== Cavia porcellus UBR4 (UBR-type domain-containing protein) [H0VBF5] ==

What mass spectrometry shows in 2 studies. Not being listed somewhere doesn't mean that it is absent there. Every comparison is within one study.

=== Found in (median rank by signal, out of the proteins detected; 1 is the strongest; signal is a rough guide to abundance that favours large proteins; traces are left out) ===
* choroid	#180 of 6700 (1 study)
* retina	#250 of 6600 (1 study)
* sclera	#720 of 6100 (1 study)

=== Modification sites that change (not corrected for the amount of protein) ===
* S2756 phosphorylation (XP_013009299.1): aortic constriction plus isoproterenol heart failure vs sham control [left ventricle free wall of guinea pig hearts]: 1.5× lower (n=4)